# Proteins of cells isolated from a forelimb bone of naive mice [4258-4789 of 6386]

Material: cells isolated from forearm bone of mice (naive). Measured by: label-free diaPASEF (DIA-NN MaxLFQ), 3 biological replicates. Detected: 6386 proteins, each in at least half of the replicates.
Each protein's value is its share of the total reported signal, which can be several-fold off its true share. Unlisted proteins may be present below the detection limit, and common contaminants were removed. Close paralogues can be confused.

4258. Naglu [O88325]: 23 ppm
4259. Alkbh5 [Q3TSG4]: 23 ppm
4260. Otulin [Q3UCV8]: 23 ppm
4261. Cenpk [Q9ESN5]: 23 ppm
4262. Trim72 [Q1XH17]: 23 ppm
4263. Wdr3 [Q8BHB4]: 23 ppm
4264. Shc2 [Q8BMC3]: 23 ppm
4265. Fam3a [Q9D8T0]: 23 ppm, seen in 2 of 3
4266. Them6 [Q80ZW2]: 23 ppm
4267. Ndst2 [P52850]: 23 ppm
4268. Rfx1 [P48377]: 23 ppm
4269. Scfd2 [Q8BTY8]: 23 ppm
4270. Dguok [Q9QX60]: 23 ppm
4271. Pias4 [Q9JM05]: 23 ppm
4272. Pigk [Q9CXY9]: 23 ppm
4273. Fiz1 [Q9WTJ4]: 23 ppm
4274. Acy1 [Q99JW2]: 23 ppm
4275. Ppip5k2 [Q6ZQB6]: 23 ppm
4276. Ube4b [Q9ES00]: 23 ppm
4277. Bckdha [P50136]: 23 ppm
4278. Clcc1 [Q99LI2]: 22 ppm
4279. Cuedc2 [Q9CXX9]: 22 ppm
4280. Racgap1 [Q9WVM1]: 22 ppm
4281. Erc1 [Q99MI1]: 22 ppm
4282. Baz2b [A2AUY4]: 22 ppm
4283. Gstz1 [Q9WVL0]: 22 ppm
4284. Cd300a [Q6SJQ0]: 22 ppm
4285. Rrp1b [Q91YK2]: 22 ppm
4286. Sptlc2 [P97363]: 22 ppm
4287. Skic3 [F8VPK0]: 22 ppm
4288. Champ1 [Q8K327]: 22 ppm
4289. Grwd1 [Q810D6]: 22 ppm
4290. Lztfl1 [Q9JHQ5]: 22 ppm
4291. Slc25a22 [Q9D6M3]: 22 ppm
4292. Cd200r1 [Q9ES57]: 22 ppm
4293. Cep170 [Q6A065]: 22 ppm
4294. Mrps7 [Q80X85]: 22 ppm
4295. Ssh2 [Q5SW75]: 22 ppm
4296. Akt2 [Q60823]: 22 ppm
4297. Ntmt1 [Q8R2U4]: 22 ppm
4298. Gpr108 [Q91WD0]: 22 ppm
4299. Snx4 [Q91YJ2]: 22 ppm
4300. Cdkn2d [Q60773]: 22 ppm
4301. Btk [P35991]: 22 ppm
4302. Aarsd1 [Q3THG9]: 22 ppm
4303. Slfn14 [V9GXG1]: 22 ppm
4304. Lmtk2 [Q3TYD6]: 22 ppm
4305. Gpx7 [Q99LJ6]: 22 ppm
4306. Hnrnph3 [D3Z3N4]: 22 ppm
4307. Tgoln1 [Q62313]: 22 ppm
4308. Pycr2 [Q922Q4]: 22 ppm
4309. Urb2 [E9Q7L1]: 22 ppm, seen in 2 of 3
4310. Tbl1x [Q9QXE7]: 22 ppm
4311. Fdx2 [Q9CPW2]: 22 ppm
4312. Col18a1 [P39061]: 22 ppm
4313. Ppp1r12c [Q3UMT1]: 22 ppm
4314. Rnf25 [Q9QZR0]: 22 ppm
4315. Kif1c [O35071]: 22 ppm
4316. Hydin [Q80W93]: 22 ppm
4317. Sike1 [Q9CPR7]: 22 ppm
4318. Sema4d [O09126]: 22 ppm
4319. Stfa2 [P35174]: 22 ppm
4320. H2-T23 [P06339]: 22 ppm
4321. Paxbp1 [P58501]: 22 ppm
4322. Fbxo3 [Q9DC63]: 22 ppm
4323. Vav3 [Q9R0C8]: 22 ppm
4324. Selenop [P70274]: 22 ppm
4325. Gm56451 [A0A338P6I9]: 22 ppm
4326. Tmsb15b1 [A2AF33]: 22 ppm
4327. Mkln1 [O89050]: 22 ppm
4328. Nip7 [Q9CXK8]: 22 ppm
4329. Gja1 [P23242]: 22 ppm
4330. Map4k1 [P70218]: 22 ppm
4331. Ntpcr [Q9CQA9]: 22 ppm
4332. Gne [Q91WG8]: 22 ppm
4333. Atp6v0d2 [Q80SY3]: 22 ppm
4334. Eif1ad [Q3THJ3]: 22 ppm
4335. Apool [Q78IK4]: 22 ppm
4336. Aatk [Q80YE4]: 22 ppm
4337. Crlf2 [Q8CII9]: 22 ppm, seen in 2 of 3
4338. Rdh12 [Q8BYK4]: 22 ppm
4339. Acsf3 [Q3URE1]: 22 ppm
4340. Ap1g2 [O88512]: 22 ppm
4341. Eif4enif1 [Q9EST3]: 22 ppm
4342. Rbm33 [Q9CXK9]: 22 ppm
4343. Arf2 [Q8BSL7]: 22 ppm
4344. Mprip [P97434]: 22 ppm
4345. Akap9 [Q70FJ1]: 22 ppm
4346. Gpr84 [Q8CIM5]: 22 ppm
4347. Slc28a2 [O88627]: 22 ppm
4348. Cnot8 [Q9D8X5]: 22 ppm
4349. Kdm3b [Q6ZPY7]: 22 ppm
4350. Bptf [A2A654]: 22 ppm
4351. Mfn2 [Q80U63]: 22 ppm, seen in 2 of 3
4352. Ddx52 [Q8K301]: 22 ppm
4353. Clec1b [Q9JL99]: 22 ppm
4354. Las1l [A2BE28]: 22 ppm
4355. Chtf18 [Q8BIW9]: 22 ppm
4356. Isca1 [Q9D924]: 22 ppm
4357. Cog7 [Q3UM29]: 22 ppm
4358. Cbr3 [Q8K354]: 22 ppm
4359. Agpat1 [O35083]: 22 ppm, seen in 2 of 3
4360. Prune1 [Q8BIW1]: 22 ppm
4361. Amy1 [P00687]: 22 ppm
4362. Mrpl14 [Q9D1I6]: 22 ppm
4363. Sap130 [Q8BIH0]: 22 ppm
4364. Vma22 [Q8VE99]: 22 ppm
4365. Gins1 [Q9CZ15]: 22 ppm
4366. Ttc38 [A3KMP2]: 22 ppm
4367. Tmx2 [Q9D710]: 22 ppm
4368. Ccnt1 [Q9QWV9]: 22 ppm
4369. Cntn1 [P12960]: 22 ppm
4370. Utp15 [Q8C7V3]: 22 ppm
4371. Ubxn6 [Q99PL6]: 22 ppm
4372. Rnf214 [Q8BFU3]: 22 ppm
4373. Phax [Q9JJT9]: 22 ppm
4374. Sgsh [Q9EQ08]: 22 ppm
4375. Vwa3a [Q3UVV9]: 22 ppm
4376. Tamm41 [Q3TUH1]: 22 ppm
4377. Ddx47 [Q9CWX9]: 22 ppm
4378. Med4 [Q9CQA5]: 22 ppm
4379. Alcam [Q61490]: 22 ppm
4380. Smad2/Smad3 [Q62432]: 22 ppm
4381. Sco2 [Q8VCL2]: 22 ppm
4382. Aplf [Q9D842]: 22 ppm
4383. Tfeb [Q9R210]: 22 ppm
4384. H2-Ob [A0A494BB12]: 22 ppm, seen in 2 of 3
4385. Ciao3 [Q7TMW6]: 22 ppm
4386. Ddx20 [Q9JJY4]: 22 ppm
4387. Mycbp2 [Q7TPH6]: 22 ppm
4388. Irf2 [P23906]: 22 ppm
4389. Smarca2 [Q6DIC0]: 22 ppm
4390. Mrpl19 [Q9D338]: 22 ppm
4391. Selenos [Q9BCZ4]: 22 ppm
4392. Adhfe1 [Q8R0N6]: 22 ppm
4393. Abtb3 [Q6GQW0]: 22 ppm
4394. Acad10 [Q8K370]: 22 ppm
4395. Tnpo2 [Q99LG2]: 22 ppm
4396. Afg3l1 [Q920A7]: 22 ppm
4397. Cog1 [Q9Z160]: 22 ppm
4398. Tmbim6 [Q9D2C7]: 22 ppm
4399. Slc9a1 [Q61165]: 22 ppm
4400. RtcA [Q9D7H3]: 21 ppm
4401. Lemd3 [Q9WU40]: 21 ppm
4402. Atf7ip [Q7TT18]: 21 ppm
4403. Cdk13 [Q69ZA1]: 21 ppm
4404. Bin3 [Q9JI08]: 21 ppm
4405. Unc45a [Q99KD5]: 21 ppm
4406. Vps53 [Q8CCB4]: 21 ppm
4407. Chd7 [A2AJK6]: 21 ppm
4408. Inf2 [Q0GNC1]: 21 ppm
4409. Utp14a [Q640M1]: 21 ppm
4410. Abtb1 [Q99LJ2]: 21 ppm, seen in 2 of 3
4411. Rdh14 [Q9ERI6]: 21 ppm
4412. Nbn [Q9R207]: 21 ppm
4413. Rbm26 [Q6NZN0]: 21 ppm
4414. Szrd1 [Q6NXN1]: 21 ppm
4415. Tars3 [Q8BLY2]: 21 ppm
4416. Zwilch [Q8R060]: 21 ppm
4417. Tprkb [Q8QZZ7]: 21 ppm
4418. Gabpb1 [Q00420]: 21 ppm
4419. Thtpa [Q8JZL3]: 21 ppm
4420. Traf3ip3 [Q8C0G2]: 21 ppm
4421. Gadd45gip1 [Q9CR59]: 21 ppm
4422. Ndufaf4 [Q9D1H6]: 21 ppm
4423. Sil1 [Q9EPK6]: 21 ppm
4424. Mospd2 [Q9CWP6]: 21 ppm
4425. Selplg [Q62170]: 21 ppm
4426. Bysl [O54825]: 21 ppm
4427. Tmed3 [Q78IS1]: 21 ppm
4428. Thoc5 [Q8BKT7]: 21 ppm
4429. Cdkn2c [Q60772]: 21 ppm
4430. Mepce [Q8K3A9]: 21 ppm
4431. Tmod4 [Q9JLH8]: 21 ppm
4432. Ints5 [Q8CHT3]: 21 ppm
4433. Nub1 [P54729]: 21 ppm
4434. Nfe2 [Q07279]: 21 ppm
4435. Sema4b [Q62179]: 21 ppm
4436. Gtpbp2 [Q3UJK4]: 21 ppm
4437. Sdf4 [Q61112]: 21 ppm
4438. Prkca [P20444]: 21 ppm
4439. Zmiz2 [Q8CIE2]: 21 ppm
4440. Riox2 [Q8CD15]: 21 ppm
4441. Tada1 [Q99LM9]: 21 ppm
4442. Golga7 [Q91W53]: 21 ppm
4443. Mbd3 [Q9Z2D8]: 21 ppm
4444. Gatad1 [Q920S3]: 21 ppm, seen in 2 of 3
4445. Keap1 [Q9Z2X8]: 21 ppm
4446. Trex1 [Q91XB0]: 21 ppm
4447. Trafd1 [Q3UDK1]: 21 ppm
4448. Ptcd3 [Q14C51]: 21 ppm
4449. Ano10 [Q8BH79]: 21 ppm
4450. Nemf [Q8CCP0]: 21 ppm
4451. Ccpg1 [Q640L3]: 21 ppm
4452. Gk [Q64516]: 21 ppm
4453. Tmem214 [Q8BM55]: 21 ppm
4454. Mmp11 [Q02853]: 21 ppm, seen in 2 of 3
4455. Rnasel [Q05921]: 21 ppm
4456. Cdh6 [P97326]: 21 ppm
4457. Bpnt2 [Q80V26]: 21 ppm
4458. Apoa4 [P06728]: 21 ppm
4459. Cdkn2aipnl [Q9D211]: 21 ppm
4460. Micu1 [Q8VCX5]: 21 ppm
4461. Rbck1 [Q9WUB0]: 21 ppm
4462. Cpm [Q80V42]: 21 ppm
4463. Nckap1 [P28660]: 21 ppm, seen in 2 of 3
4464. Nme4 [Q9WV84]: 21 ppm
4465. Kat7 [Q5SVQ0]: 21 ppm
4466. Cd79b [P15530]: 21 ppm
4467. Med12 [A2AGH6]: 21 ppm
4468. Pak1ip1 [Q9DCE5]: 21 ppm
4469. Rnf114 [Q9ET26]: 21 ppm
4470. Acbd6 [Q9D061]: 21 ppm
4471. Tmem87a [Q8BXN9]: 21 ppm
4472. Tbc1d14 [Q8CGA2]: 21 ppm
4473. Pfkfb1/Pfkfb4 [P70266]: 21 ppm
4474. Ddx27 [Q921N6]: 21 ppm
4475. Klc4 [Q9DBS5]: 21 ppm
4476. Synpo2 [Q91YE8]: 21 ppm
4477. Fyn [P39688]: 21 ppm
4478. Crot [Q9DC50]: 21 ppm
4479. Q6PIU9 Uncharacterized protein FLJ45252 homolog: 21 ppm
4480. Ankle2 [Q6P1H6]: 21 ppm
4481. Slc39a7 [Q31125]: 21 ppm
4482. 9930111J21Rik1 [Q5SVP0]: 21 ppm
4483. Thada [A8C756]: 21 ppm
4484. Phf6 [Q9D4J7]: 21 ppm
4485. Osbpl11 [Q8CI95]: 21 ppm
4486. Cep250 [Q60952]: 21 ppm
4487. Ctdsp1 [P58466]: 21 ppm
4488. Gpx3 [P46412]: 21 ppm
4489. Hspa13 [Q8BM72]: 21 ppm
4490. Slc15a4 [Q91W98]: 21 ppm
4491. Ttc9c [Q810A3]: 21 ppm
4492. Mon2 [Q80TL7]: 21 ppm
4493. Mzb1 [Q9D8I1]: 21 ppm
4494. Thap11 [Q9JJD0]: 21 ppm
4495. Nxn [P97346]: 21 ppm
4496. Rsf1 [E9PWW9]: 21 ppm
4497. Tubgcp3 [P58854]: 21 ppm
4498. Hikeshi [Q9DD02]: 21 ppm
4499. Nacc1 [Q7TSZ8]: 21 ppm
4500. Mrpl11 [Q9CQF0]: 21 ppm
4501. Cdh11 [P55288]: 21 ppm
4502. Rraga [Q80X95]: 21 ppm
4503. Pold2 [O35654]: 21 ppm
4504. Rad18 [Q9QXK2]: 21 ppm
4505. Setd2 [E9Q5F9]: 21 ppm
4506. Ndel1 [Q9ERR1]: 21 ppm
4507. Bhmt [O35490]: 21 ppm, seen in 2 of 3
4508. Rhbdf2 [Q80WQ6]: 21 ppm
4509. Ptpn23 [Q6PB44]: 21 ppm
4510. Enpp3 [Q6DYE8]: 21 ppm, seen in 2 of 3
4511. Mrpl4 [Q9DCU6]: 21 ppm
4512. Stard5 [Q9EPQ7]: 21 ppm
4513. Ints8 [Q80V86]: 21 ppm
4514. Nbas [E9Q411]: 21 ppm
4515. Trappc5 [Q9CQA1]: 21 ppm
4516. Ogn [Q62000]: 21 ppm, seen in 2 of 3
4517. Nfat5 [Q9WV30]: 21 ppm, seen in 2 of 3
4518. Haus4 [Q8BFT2]: 21 ppm
4519. Chkb [O55229]: 21 ppm
4520. Mbnl3 [Q8R003]: 21 ppm
4521. Igfbp2 [P47877]: 21 ppm
4522. Cbll1 [Q9JIY2]: 21 ppm
4523. Hvcn1 [Q3U2S8]: 21 ppm
4524. Sra1 [Q80VJ2]: 21 ppm
4525. Pi4k2a [Q2TBE6]: 21 ppm
4526. Uprt [B1AVZ0]: 21 ppm
4527. Sccpdh [Q8R127]: 21 ppm, seen in 2 of 3
4528. Skic2 [Q6NZR5]: 21 ppm
4529. Gale [Q8R059]: 21 ppm
4530. Ric1 [Q69ZJ7]: 21 ppm
4531. Diablo [Q9JIQ3]: 21 ppm
4532. Faim [Q9WUD8]: 21 ppm
4533. Nmnat3 [Q99JR6]: 21 ppm
4534. Mtfr1l [Q9CWE0]: 20 ppm
4535. Ecsit [Q9QZH6]: 20 ppm
4536. Hmga1 [P17095]: 20 ppm
4537. Dcaf5 [Q80T85]: 20 ppm
4538. Pdk1 [Q8BFP9]: 20 ppm
4539. Mmab [Q9D273]: 20 ppm
4540. Trrap [Q80YV3]: 20 ppm
4541. Ctso [Q8BM88]: 20 ppm, seen in 2 of 3
4542. Unc93b1 [Q8VCW4]: 20 ppm
4543. App [P12023]: 20 ppm
4544. Taf4 [E9QAP7]: 20 ppm
4545. Pdcd11 [Q6NS46]: 20 ppm
4546. Shoc2 [O88520]: 20 ppm
4547. Nvl [Q9DBY8]: 20 ppm
4548. Dok2 [O70469]: 20 ppm
4549. Nol10 [Q5RJG1]: 20 ppm
4550. Efr3a [Q8BG67]: 20 ppm
4551. Sppl2a [Q9JJF9]: 20 ppm
4552. Ankhd1 [E9PUR0]: 20 ppm
4553. Prpf38b [Q80SY5]: 20 ppm
4554. Cers2 [Q924Z4]: 20 ppm
4555. Get4 [Q9D1H7]: 20 ppm
4556. Mrps27 [Q8BK72]: 20 ppm
4557. Gcc2 [Q8CHG3]: 20 ppm
4558. Acbd3 [Q8BMP6]: 20 ppm
4559. Med23 [Q80YQ2]: 20 ppm
4560. Cdc23 [Q8BGZ4]: 20 ppm
4561. Fmo1 [P50285]: 20 ppm
4562. Chd2 [E9PZM4]: 20 ppm
4563. Tigar [Q8BZA9]: 20 ppm, seen in 2 of 3
4564. Naa12 [Q9CQX6]: 20 ppm
4565. Stx16 [Q8BVI5]: 20 ppm
4566. Zmym2 [Q9CU65]: 20 ppm
4567. Cog5 [Q8C0L8]: 20 ppm
4568. Carmil1 [Q6EDY6]: 20 ppm
4569. Akap10 [O88845]: 20 ppm
4570. Hgsnat [Q3UDW8]: 20 ppm
4571. Med15 [Q924H2]: 20 ppm
4572. Slc2a1 [P17809]: 20 ppm
4573. Dhrs13 [Q5SS80]: 20 ppm
4574. Ints9 [Q8K114]: 20 ppm
4575. Nrbf2 [Q8VCQ3]: 20 ppm
4576. Commd7 [Q8BG94]: 20 ppm
4577. Snx17 [Q8BVL3]: 20 ppm
4578. Wdr70 [Q3TWF6]: 20 ppm
4579. Rala [P63321]: 20 ppm
4580. Xpot [Q9CRT8]: 20 ppm
4581. Gemin5 [Q8BX17]: 20 ppm
4582. Csgalnact2 [Q8C1F4]: 20 ppm
4583. Pten [O08586]: 20 ppm
4584. Brd2 [Q7JJ13]: 20 ppm
4585. Leo1 [Q5XJE5]: 20 ppm
4586. Ppil2 [Q9D787]: 20 ppm
4587. Q9DAY5 UPF0669 protein C6orf120 homolog: 20 ppm
4588. Oxsm [Q9D404]: 20 ppm
4589. Cstpp1 [Q8BHR8]: 20 ppm, seen in 2 of 3
4590. Q8C708 Transmembrane protein C16orf54 homolog: 20 ppm
4591. Foxp1 [P58462]: 20 ppm
4592. Dhrs7b [Q99J47]: 20 ppm
4593. Inpp4b [Q6P1Y8]: 20 ppm
4594. Braf [P28028]: 20 ppm
4595. Pik3cg [Q9JHG7]: 20 ppm
4596. Dtx3l [Q3UIR3]: 20 ppm
4597. Eif4e2 [Q8BMB3]: 20 ppm
4598. Atxn3 [Q9CVD2]: 20 ppm
4599. Pdpr [Q7TSQ8]: 20 ppm
4600. Timm29 [Q8BGX2]: 20 ppm
4601. Mideas [E9Q2I4]: 20 ppm
4602. Abraxas2 [Q3TCJ1]: 20 ppm
4603. Rb1 [P13405]: 20 ppm
4604. Kif23 [E9Q5G3]: 20 ppm
4605. Brat1 [Q8C3R1]: 20 ppm
4606. Crnkl1 [P63154]: 20 ppm
4607. Rmnd5a [Q80YQ8]: 20 ppm
4608. Htt [P42859]: 20 ppm
4609. Zwint [Q9CQU5]: 20 ppm, seen in 2 of 3
4610. Ago3/Ago2/Ago1 [Q8CJF9]: 20 ppm
4611. Vps18 [Q8R307]: 20 ppm
4612. Pgm3 [Q9CYR6]: 20 ppm
4613. Toe1 [Q9D2E2]: 20 ppm
4614. Grip2 [G3XA20]: 20 ppm
4615. Arih2 [Q9Z1K6]: 20 ppm
4616. Sp1 [O89090]: 20 ppm
4617. Mrfap1 [Q9CQL7]: 20 ppm
4618. Ifi211 [P0DOV1]: 20 ppm
4619. Aspn [Q99MQ4]: 20 ppm
4620. Dhx29 [Q6PGC1]: 20 ppm
4621. Fgd4 [Q91ZT5]: 20 ppm, seen in 2 of 3
4622. Ccdc12 [Q8R344]: 20 ppm
4623. Frmd8 [Q3UFK8]: 20 ppm
4624. Fcgrt [Q61559]: 20 ppm
4625. Ngly1 [Q9JI78]: 20 ppm
4626. Phactr4 [Q501J7]: 20 ppm
4627. Phf14 [Q9D4H9]: 20 ppm
4628. Pggt1b [Q8BUY9]: 20 ppm
4629. Lipe [P54310]: 20 ppm
4630. Bcs1l [Q9CZP5]: 20 ppm
4631. Dgcr8 [Q9EQM6]: 20 ppm
4632. Mkrn1 [Q9QXP6]: 20 ppm
4633. Lpcat4 [Q6NVG1]: 20 ppm
4634. Ccdc93 [Q7TQK5]: 20 ppm
4635. Vezf1 [Q5SXC4]: 20 ppm
4636. Eif4ebp2 [P70445]: 20 ppm
4637. Cutc [Q9D8X1]: 20 ppm
4638. Dcxr [Q91X52]: 20 ppm
4639. Aaas [P58742]: 20 ppm
4640. Stam2 [O88811]: 20 ppm
4641. Gtf2e2 [Q9D902]: 20 ppm
4642. Prpf39 [Q8K2Z2]: 20 ppm
4643. Rps6ka2 [Q9WUT3]: 20 ppm
4644. Sox6 [P40645]: 20 ppm
4645. Rad1 [Q9QWZ1]: 20 ppm, seen in 2 of 3
4646. Thoc7 [Q7TMY4]: 20 ppm
4647. Nufip2 [Q5F2E7]: 20 ppm
4648. Rfk [Q8CFV9]: 19 ppm
4649. Wdr81 [Q5ND34]: 19 ppm
4650. Tor1aip2 [Q8BYU6]: 19 ppm
4651. Enpp4 [Q8BTJ4]: 19 ppm
4652. Ift140 [E9PY46]: 19 ppm
4653. Pcmtd1 [P59913]: 19 ppm
4654. Cfap20 [Q8BTU1]: 19 ppm
4655. Ints10 [Q8K2A7]: 19 ppm
4656. Lamc1 [P02468]: 19 ppm
4657. Akna [Q80VW7]: 19 ppm
4658. Hectd3 [Q3U487]: 19 ppm
4659. Mgat1 [P27808]: 19 ppm
4660. Rap2a [Q80ZJ1]: 19 ppm
4661. Pramel7 [Q810Y8]: 19 ppm
4662. Clybl [Q8R4N0]: 19 ppm
4663. Milr1 [Q3TB92]: 19 ppm, seen in 2 of 3
4664. Scyl2 [Q8CFE4]: 19 ppm
4665. Nsrp1 [Q5NCR9]: 19 ppm
4666. Thoc6 [Q5U4D9]: 19 ppm
4667. Dnmt3a [O88508]: 19 ppm
4668. Inhca [Q9DBD0]: 19 ppm
4669. Gfer [P56213]: 19 ppm
4670. Rabl6 [Q5U3K5]: 19 ppm
4671. Lman2l [P59481]: 19 ppm, seen in 2 of 3
4672. Mavs [Q8VCF0]: 19 ppm
4673. Itga1 [Q3V3R4]: 19 ppm
4674. Phospho1 [Q8R2H9]: 19 ppm
4675. Tns3 [Q5SSZ5]: 19 ppm
4676. Ipo11 [Q8K2V6]: 19 ppm
4677. Agap2 [Q3UHD9]: 19 ppm, seen in 2 of 3
4678. Rabggta [Q9JHK4]: 19 ppm
4679. Cgnl1 [Q6AW69]: 19 ppm, seen in 2 of 3
4680. Supv3l1 [Q80YD1]: 19 ppm
4681. Chek1 [O35280]: 19 ppm
4682. Lpxn [Q99N69]: 19 ppm
4683. Krit1 [Q6S5J6]: 19 ppm
4684. Erg [P81270]: 19 ppm
4685. Ap4b1 [Q9WV76]: 19 ppm
4686. Acss2 [Q9QXG4]: 19 ppm
4687. Ephx1 [Q9D379]: 19 ppm, seen in 2 of 3
4688. Wdr36 [Q3TAQ9]: 19 ppm
4689. Anks1a [P59672]: 19 ppm
4690. Mphosph6 [Q9D1Q1]: 19 ppm
4691. Wls [Q6DID7]: 19 ppm
4692. Pcm1 [Q9R0L6]: 19 ppm
4693. Cul2 [Q9D4H8]: 19 ppm
4694. Aamdc [Q8R0P4]: 19 ppm
4695. Hscb [Q8K3A0]: 19 ppm
4696. Heatr5b [Q8C547]: 19 ppm
4697. Pdxp [P60487]: 19 ppm
4698. Cdk19 [Q8BWD8]: 19 ppm
4699. Lin9 [Q8C735]: 19 ppm
4700. Spata31d1d [E9Q5W2]: 19 ppm
4701. Ipo8 [Q7TMY7]: 19 ppm
4702. Vps33a [Q9D2N9]: 19 ppm
4703. Dgkg [Q91WG7]: 19 ppm
4704. Cript [O70333]: 19 ppm
4705. Cep76 [Q0VEJ0]: 19 ppm
4706. Rpp30 [O88796]: 19 ppm
4707. Zfpl1 [Q9DB43]: 19 ppm
4708. Dyrk1a [Q61214]: 19 ppm
4709. Stam [P70297]: 19 ppm
4710. Jak1 [P52332]: 19 ppm
4711. Cdca5 [Q9CPY3]: 19 ppm
4712. Trmt11 [Q9CWH5]: 19 ppm
4713. Smad1 [P70340]: 19 ppm
4714. Kpna1 [Q60960]: 19 ppm
4715. Plxnc1 [Q9QZC2]: 19 ppm
4716. Prr14 [Q7TPN9]: 19 ppm
4717. Nop10 [Q9CQS2]: 19 ppm
4718. Anapc4 [Q91W96]: 19 ppm, seen in 2 of 3
4719. Wdcp [Q6NV72]: 19 ppm
4720. Rnf181 [Q9CY62]: 19 ppm
4721. Atg5 [Q99J83]: 19 ppm
4722. B4gat1 [Q8BWP8]: 19 ppm
4723. Ctu2 [Q3U308]: 19 ppm
4724. Wdr73 [Q9CWR1]: 19 ppm
4725. Anapc16 [Q9CPV2]: 19 ppm
4726. Dennd10 [Q9D8N2]: 19 ppm
4727. Tgtp2/Tgtp1 [Q3T9E4]: 19 ppm
4728. Sirt1 [Q923E4]: 19 ppm
4729. Dhx58 [Q99J87]: 19 ppm
4730. Clcn7 [O70496]: 19 ppm
4731. Relch [Q148V7]: 19 ppm
4732. Pigt [Q8BXQ2]: 19 ppm
4733. Irf8 [P23611]: 19 ppm
4734. Shc1 [P98083]: 19 ppm
4735. Rcor3/Rcor1 [Q6PGA0]: 19 ppm
4736. Q9D937 Uncharacterized protein C11orf98 homolog: 19 ppm, seen in 2 of 3
4737. Ints11 [Q9CWS4]: 19 ppm
4738. Pgghg [Q8BP56]: 19 ppm
4739. Mob4 [Q6PEB6]: 19 ppm, seen in 2 of 3
4740. Ceacam1/Ceacam2 [P31809]: 19 ppm
4741. Jund [P15066]: 19 ppm
4742. Cep43 [Q66JX5]: 19 ppm
4743. Sel1l [Q9Z2G6]: 19 ppm
4744. Pls1 [Q3V0K9]: 19 ppm
4745. Ogfrl1 [Q8VE52]: 19 ppm
4746. Stx3 [Q64704]: 19 ppm
4747. Khnyn [Q80U38]: 19 ppm
4748. Cryz [P47199]: 18 ppm
4749. Ap1s1 [P61967]: 18 ppm
4750. Rabgap1 [A2AWA9]: 18 ppm
4751. Tars2 [Q3UQ84]: 18 ppm
4752. Usf2 [Q64705]: 18 ppm
4753. Cep104 [Q80V31]: 18 ppm
4754. Ptk7 [Q8BKG3]: 18 ppm, seen in 2 of 3
4755. Stx18 [Q8VDS8]: 18 ppm
4756. Mboat7 [Q8CHK3]: 18 ppm, seen in 2 of 3
4757. Ptk2 [P34152]: 18 ppm, seen in 2 of 3
4758. Nfatc1 [O88942]: 18 ppm
4759. Noc2l [Q9WV70]: 18 ppm
4760. Aamp [J3QN89]: 18 ppm
4761. Mthfd2 [P18155]: 18 ppm
4762. Osgep [Q8BWU5]: 18 ppm
4763. Stk25 [Q9Z2W1]: 18 ppm
4764. Sin3b [Q62141]: 18 ppm
4765. Aftph [Q80WT5]: 18 ppm
4766. Ddrgk1 [Q80WW9]: 18 ppm
4767. Gfm2 [Q8R2Q4]: 18 ppm
4768. Ddx56 [Q9D0R4]: 18 ppm
4769. Uba3 [Q8C878]: 18 ppm
4770. Morf4l1 [P60762]: 18 ppm
4771. Actr10 [Q9QZB7]: 18 ppm
4772. Utp25 [Q8BTT6]: 18 ppm
4773. Utp4 [Q8R2N2]: 18 ppm
4774. Phka2 [Q8BWJ3]: 18 ppm
4775. Yipf4 [Q8C407]: 18 ppm
4776. Rasgrp4 [Q8BTM9]: 18 ppm, seen in 2 of 3
4777. Prpf38a [Q4FK66]: 18 ppm
4778. Chmp2b [Q8BJF9]: 18 ppm
4779. Ccdc86 [Q9JJ89]: 18 ppm
4780. Clec7a [Q6QLQ4]: 18 ppm
4781. Kdsr [Q6GV12]: 18 ppm
4782. Brpf3 [B2KF05]: 18 ppm
4783. Rnf2 [Q9CQJ4]: 18 ppm
4784. Mrpl44 [Q9CY73]: 18 ppm
4785. Mpc1 [P63030]: 18 ppm
4786. Fam76b [Q80XP8]: 18 ppm
4787. Washc4 [Q3UMB9]: 18 ppm
4788. Pelo [Q80X73]: 18 ppm
4789. Myoz2 [Q9JJW5]: 18 ppm, seen in 2 of 3